# Uncharacterized protein (COX7A2) in Sus scrofa

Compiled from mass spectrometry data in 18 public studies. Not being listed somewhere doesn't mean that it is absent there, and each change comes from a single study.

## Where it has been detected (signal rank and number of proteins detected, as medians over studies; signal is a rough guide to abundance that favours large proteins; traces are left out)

  longissimus dorsi muscle; #130 of 5100 (1 study)
  sperm; #170 of 1700 (1 study)
  proximal colon; #260 of 3500 (1 study)
  pancreatic ductal organoids; #420 of 8300 (1 study)
  heart left ventricle; #360 of 3500 (1 study)
  liver; #530 of 5600 (1 study)
  sperm; #320 of 1800 (1 study)
  distal colon; #480 of 3200 (1 study)
  cecum; #780 of 3500 (1 study)
  stomach pylorus; #780 of 3000 (1 study)
  pancreas; #1300 of 6500 (2 studies, 690 to 2000)
  peripheral blood mononuclear cells; #1100 of 2800 (1 study)
  lung; #1400 of 4600 (1 study)
  jejunum; #1200 of 3500 (1 study)
  duodenum; #1300 of 3500 (1 study)
  right atrium; #2000 of 5200 (1 study)
  lung; #1400 of 2400 (1 study)
  airway leukocytes; #1500 of 2400 (1 study)
  lung upper lobe; #1600 of 2900 (1 study)
  lung lower lobe; #1700 of 3200 (1 study)
  heart; #1600 of 2400 (1 study)
  skeletal muscle; #1900 of 3000 (1 study)
  right ventricle; #2800 of 5000 (1 study)
  ileum; #2300 of 3300 (1 study)
  left atrium; #2900 of 5200 (1 study)
  granulosa cells; #3000 of 4300 (1 study)
  left ventricle; #3300 of 5000 (1 study)

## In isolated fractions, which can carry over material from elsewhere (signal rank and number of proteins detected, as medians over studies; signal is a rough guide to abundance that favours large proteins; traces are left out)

  gastric parietal cells, stimulation-associated vesicles; #430 of 2400 (1 study)
  gastric parietal cells, tubulovesicles; #710 of 2400 (1 study)

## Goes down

  6 months vs 0 months old, large-body Lijiang pigs [longissimus dorsi muscle of large-body Lijiang pigs]: 12x (n=3)
  6 months vs 0 months old, small-body Lijiang pigs [longissimus dorsi muscle of small-body Lijiang pigs]: 6.8x (n=3)